FEN1 – Flap endonuclease 1 in Arabidopsis thaliana

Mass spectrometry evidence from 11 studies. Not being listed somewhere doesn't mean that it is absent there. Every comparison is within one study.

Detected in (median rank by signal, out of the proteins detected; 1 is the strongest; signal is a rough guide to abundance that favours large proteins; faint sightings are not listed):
- cultured cells  #1700 of 5100 (2 studies, 1300 to 2100)
- mature pollen  #2000 of 3700 (1 study)
- cell suspension culture  #2400 of 4800 (1 study)
- seed  #3400 of 7800 (1 study)
- root  #3400 of 7100 (2 studies, 2200 to 4600)
- seedling  #3300 of 5500 (2 studies, 3200 to 3400)

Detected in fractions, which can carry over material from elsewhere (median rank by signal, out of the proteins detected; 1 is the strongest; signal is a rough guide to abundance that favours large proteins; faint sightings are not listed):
- cell suspension culture, soluble fraction  #1600 of 6000 (1 study)

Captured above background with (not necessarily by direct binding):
- biotin-labelled streptavidin pull-downs from transgenic Arabidopsis thaliana seedlings expressing nuclear TurboID-YFP | histone H2B-TurboID pull-down vs nuclear TurboID-YFP control | 3.7x (n=3)